Uhrf1, E3 ubiquitin-protein ligase UHRF, Cricetulus griseus

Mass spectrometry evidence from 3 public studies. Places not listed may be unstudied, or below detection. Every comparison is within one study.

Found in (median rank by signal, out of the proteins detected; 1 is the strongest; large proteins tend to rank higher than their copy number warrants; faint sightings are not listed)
CHO-K1GS cells; #600 of 4700 (1 study)
CHO-K1 cells; #1700 of 4400 (3 studies, 1400 to 2300)

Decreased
stationary phase (168 h) vs exponential growth phase (96 h) — non-antibody-producing CHO-K1GS cells grown in shake-flask culture — 6.7× (n=4)